== DG 34:2 ==

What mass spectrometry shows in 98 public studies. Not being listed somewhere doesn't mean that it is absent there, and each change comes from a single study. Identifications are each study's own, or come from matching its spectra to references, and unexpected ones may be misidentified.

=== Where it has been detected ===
  blood plasma (Homo sapiens); 18 studies
  liver (Mus musculus); 10 studies
  blood serum (Homo sapiens); 6 studies
  blood plasma (Mus musculus); 5 studies
  feces (Homo sapiens); 4 studies
  cerebral cortex (Mus musculus); 4 studies
  head (Drosophila melanogaster); 3 studies
  sciatic nerve (Mus musculus); 3 studies
  blood plasma (Rattus norvegicus); 3 studies
  breast cancer cell lines (Homo sapiens); 2 studies
  kidney cancer cell lines (Homo sapiens); 2 studies
  liver cancer cell lines (Homo sapiens); 2 studies
  prostate cancer cell lines (Homo sapiens); 2 studies
  stomach cancer cell lines (Homo sapiens); 2 studies
  thyroid cancer cells (Homo sapiens); 2 studies
  urinary tract cancer cells (Homo sapiens); 2 studies
  subcutaneous adipose tissue (Homo sapiens); 2 studies
  urine (Homo sapiens); 2 studies
  Huh-7 Lok cells (Homo sapiens); 2 studies
  liver (Homo sapiens); 2 studies
  cecal contents (Mus musculus); 2 studies
  kidney (Mus musculus); 2 studies
  retina (Mus musculus); 2 studies
  skeletal muscle (Mus musculus); 2 studies
  basal ganglia (Mus musculus); 2 studies
  cerebellum (Mus musculus); 2 studies
  hippocampus (Mus musculus); 2 studies
  hypothalamus (Mus musculus); 2 studies
  medulla (Mus musculus); 2 studies
  midbrain (Mus musculus); 2 studies
  olfactory bulb (Mus musculus); 2 studies
  pons (Mus musculus); 2 studies
  thalamus (Mus musculus); 2 studies
  blood serum (Mus musculus); 2 studies
  heart (Mus musculus); 2 studies
  feces (Mus musculus); 2 studies
  feces (microbial community with Homo sapiens); 2 studies
  eggs (Aedes albopictus); 1 study
  bulb (Allium sativum); 1 study
  fruit (Fragaria x ananassa); 1 study
  autonomic ganglia cancer cell lines (Homo sapiens); 1 study
  biliary tract cancer cell lines (Homo sapiens); 1 study
  bone cancer cell lines (Homo sapiens); 1 study
  central nervous system cancer cell lines (Homo sapiens); 1 study
  endometrium cancer cell lines (Homo sapiens); 1 study
  haematopoietic and lymphoid cancer cell lines (Homo sapiens); 1 study
  large intestine cancer cell lines (Homo sapiens); 1 study
  lung cancer cell lines (Homo sapiens); 1 study
  esophagus cancer cell lines (Homo sapiens); 1 study
  ovary cancer cell lines (Homo sapiens); 1 study
  pancreas cancer cell lines (Homo sapiens); 1 study
  pleura cancer cell lines (Homo sapiens); 1 study
  salivary gland cancer cell lines (Homo sapiens); 1 study
  skin cancer cell lines (Homo sapiens); 1 study
  soft tissue cancer cell lines (Homo sapiens); 1 study
  upper aerodigestive tract cancer cell lines (Homo sapiens); 1 study
  visceral adipose tissue (Homo sapiens); 1 study
  adipocytes (Homo sapiens); 1 study
  Huh7 cells (Homo sapiens); 1 study
  GSC 8-11 cells (Homo sapiens); 1 study
  pancreatic cyst fluid (Homo sapiens); 1 study
  skeletal muscle (Homo sapiens); 1 study
  muscle (Homo sapiens); 1 study
  AML cell lines (Homo sapiens); 1 study
  B-cell ALL cell lines (Homo sapiens); 1 study
  B-cell lymphoma cell lines (Homo sapiens); 1 study
  CML cell lines (Homo sapiens); 1 study
  Ewing sarcoma cell lines (Homo sapiens); 1 study
  T-cell ALL cell lines (Homo sapiens); 1 study
  T-cell lymphoma cell lines (Homo sapiens); 1 study
  bile duct cancer cell lines (Homo sapiens); 1 study
  colorectal cancer cell lines (Homo sapiens); 1 study
  endometrial cancer cell lines (Homo sapiens); 1 study
  esophageal cancer cell lines (Homo sapiens); 1 study
  giant cell tumor cells (Homo sapiens); 1 study
  glioma cells (Homo sapiens); 1 study
  other leukemia cell lines (Homo sapiens); 1 study
  NSCLC cell lines (Homo sapiens); 1 study
  small cell lung cancer cells (Homo sapiens); 1 study
  Burkitt lymphoma cell lines (Homo sapiens); 1 study
  diffuse large B-cell lymphoma cell lines (Homo sapiens); 1 study
  Hodgkin lymphoma cell lines (Homo sapiens); 1 study
  medulloblastoma cell lines (Homo sapiens); 1 study
  melanoma cell lines (Homo sapiens); 1 study
  mesothelioma cell lines (Homo sapiens); 1 study
  multiple myeloma cells (Homo sapiens); 1 study
  neuroblastoma cell lines (Homo sapiens); 1 study
  osteosarcoma cell lines (Homo sapiens); 1 study
  ovarian cancer cell lines (Homo sapiens); 1 study
  pancreatic cancer cell lines (Homo sapiens); 1 study
  soft tissue sarcoma cells (Homo sapiens); 1 study
  upper aerodigestive cancer cells (Homo sapiens); 1 study
  K562 cells (Homo sapiens); 1 study
  breast milk (Homo sapiens); 1 study
  jejunum lumen (Homo sapiens); 1 study
  prostate (Homo sapiens); 1 study
  22Rv1 cells (Homo sapiens); 1 study
  hepatocytes (Homo sapiens); 1 study
  intestinal lumen (Homo sapiens); 1 study
  stool (Homo sapiens); 1 study
  HEK293T cells (Homo sapiens); 1 study
  thyroid (Homo sapiens); 1 study
  aortic valve (Homo sapiens); 1 study
  temporal cortex (Brodmann area 38) (Homo sapiens); 1 study
  Hep3B cells (Homo sapiens); 1 study
  glioblastoma stem cells (Homo sapiens); 1 study
  leaf (Lactuca sativa); 1 study
  fruit (Malus domestica); 1 study
  proximal small intestine (Mus musculus); 1 study
  distal small intestine (Mus musculus); 1 study
  dorsal root ganglion (Mus musculus); 1 study
  macrophages (Mus musculus); 1 study
  epididymal adipose tissue (Mus musculus); 1 study
  cecum (Mus musculus); 1 study
  cecum (Mus musculus with Bacteroides thetaiotaomicron); 1 study
  ear skin (Mus musculus); 1 study
  lung airways (Mus musculus); 1 study
  blood serum (Mus musculus with Toxoplasma gondii); 1 study
  cerebrum (Mus musculus); 1 study
  CD4+ T cells (Mus musculus); 1 study
  portal vein plasma (Mus musculus); 1 study
  leaf (Ocimum basilicum); 1 study
  supraspinatus muscle (Rattus norvegicus); 1 study
  distal colon (Rattus norvegicus); 1 study
  colon (Rattus norvegicus); 1 study
  intestinal neoplasm (Rattus norvegicus); 1 study
  hippocampus (Rattus norvegicus); 1 study
  gastrocnemius muscle (Rattus norvegicus); 1 study
  heart (Rattus norvegicus); 1 study
  kidney (Rattus norvegicus); 1 study
  lung (Rattus norvegicus); 1 study
  liver (Rattus norvegicus); 1 study
  brown adipose tissue (Rattus norvegicus); 1 study
  white adipose tissue (Rattus norvegicus); 1 study
  fruit (Solanum lycopersicum); 1 study

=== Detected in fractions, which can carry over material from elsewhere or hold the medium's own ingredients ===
  corpus luteum, lipid droplets (Bos taurus); 1 study
  cultured cells, culture medium (Veillonella parvula); 1 study

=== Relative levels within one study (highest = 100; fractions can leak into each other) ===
  Mus musculus: cerebellum 100, olfactory bulb 71, medulla 63, pons 63, down to hypothalamus 12

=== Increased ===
  calcific vs mildly diseased section, in tricuspid aortic valve tissue from female patients with fibro-calcific aortic valve disease: 2× (n=6)
  calcific vs mildly diseased section, in tricuspid aortic valve tissue from male patients with fibro-calcific aortic valve disease: 1.8× (n=8)
  calcific vs mildly diseased section, in bicuspid aortic valve tissue from female patients with fibro-calcific aortic valve disease: 3.1× (n=4)
  calcific vs mildly diseased section, in bicuspid aortic valve tissue from male patients with fibro-calcific aortic valve disease: 2.7× (n=4)
  db/db diabetic vs db/m control, in blood plasma of mice: 6.3× (n=5)
  NASH vs normal liver histology, in blood plasma from adult patients undergoing surgery: 2.1× (n=20)
  male vs female, sedentary controls, in blood plasma of adult male F344 rats vs blood plasma of adult female F344 rats: 4.6× (n=5)
  after meal vs before meal, high-fat diet, in blood plasma of rats fed a high-fat diet: 2.2× (n=10)
  high-fat diet vs low-fat control diet, after meal, in blood plasma of rats fed a high-fat diet vs blood plasma of rats fed a low-fat control diet: 1.9× (n=10)
  everolimus week 4 vs baseline, in serum of patients with advanced renal cell carcinoma: 2× (n=58)
  lactate plus nitrate vs lactate alone, in Veillonella parvula cells grown anaerobically in SK medium: 1.7× (n=3)
  high-fat diet vs control diet, at 24 weeks, in dorsal root ganglia of male C57BL/6 mice: 1.7× (n=10)
  vegan diet vs omnivore diet, in stool of healthy adult volunteers: 2.3× (n=8)
  age 6 months vs birth, in feces of infants and young children: 4.6× (n=40)
  age 24 months vs birth, in feces of infants and young children: 4.2× (n=40)
  CMPD1 (25 µM, 14 days) persister cells vs untreated parent cells, in human RKI1 patient-derived glioblastoma stem cells: 2.4× (n=3)
  oleic acid (24 h) vs basal medium, in PNPLA3(I148M) cells, in human Hep3B cells expressing PNPLA3(I148M): 4.2× (n=12)
  fatty acid-enriched medium vs untreated, in cultured primary human hepatocytes: 2.4× (n=4)
  trans-fat diet vs control diet, 8 weeks, in liver of male C57BL/6 mice at 8 weeks of diet: 2.6× (n=6)
  trans-fat diet vs control diet, 24 weeks, in liver of male C57BL/6 mice at 24 weeks of diet: 5× (n=6)
  high fat diet vs low fat diet, both with vehicle, in liver of adult male C57BL/6J mice: 1.8× (n=12)
  db/db diabetic vs db/m control, in sciatic nerve of mice: 2.8× (n=10)

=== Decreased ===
  high-fat diet vs control diet, at 16 weeks, in blood plasma of male C57BL/6 mice: 2.3× (n=10)
  cirrhosis vs normal liver histology, in blood plasma from adult patients undergoing surgery: 2× (n=20)
  spt deletion vs wild type, in Bacteroides thetaiotaomicron VPI-5482 cultures grown in minimal medium with lactose: 2.4× (n=3)
  diet reversal to 10% fat vs continued high-fat diet, at 24 weeks, in dorsal root ganglia of male C57BL/6 mice: 1.6× (n=10)
  exclusive enteral nutrition diet vs omnivore diet, in stool of healthy adult volunteers: 1.9× (n=10)
  1000 nM methotrexate (24 h) vs vehicle, in human K562 cells: 2.5× (n=10)
  aged (112 weeks) vs young (8 weeks), in liver of male C57BL/6J mice: 2.5× (n=5)
  serine/glycine-free high fat diet vs high fat diet, both with vehicle, in liver of adult male C57BL/6J mice: 2.3× (n=12)
  myriocin vs no myriocin, both on cis-fatty-acid high-fat diet, in liver of Ldlr-/- mice: 2.2× (n=10)
  myriocin vs no myriocin, both on trans-fatty-acid high-fat diet, in liver of Ldlr-/- mice: 2.3× (n=10)
  10 days after rotator cuff tear vs before tear, in left supraspinatus muscle of rats: 1.6× (n=5)

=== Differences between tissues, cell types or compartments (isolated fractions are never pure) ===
  cerebellum vs cerebral cortex, in brain regions of 92-week-old wild-type C57BL/6N mice: 3.8× higher (n=16)
  liver vs pancreas cancer cell lines, in Homo sapiens: 2× higher (n=25)
  olfactory bulb vs cerebral cortex, in brain regions of 92-week-old wild-type C57BL/6N mice: 3.2× higher (n=15)